Macaca mulatta LOC709274 Peptidase S1 domain-containing protein

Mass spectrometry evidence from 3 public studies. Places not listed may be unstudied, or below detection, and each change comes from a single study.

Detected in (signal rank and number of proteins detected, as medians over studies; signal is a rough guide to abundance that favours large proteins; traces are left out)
- seminal plasma; #80 of 1600 (1 study)
- entorhinal cortex; #470 of 1300 (1 study)
- primary visual cortex; #500 of 1200 (1 study)

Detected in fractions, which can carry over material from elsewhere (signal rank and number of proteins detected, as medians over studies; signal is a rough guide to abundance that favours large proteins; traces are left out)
- amniotic fluid, depleted of abundant proteins; #30 of 1300 (1 study)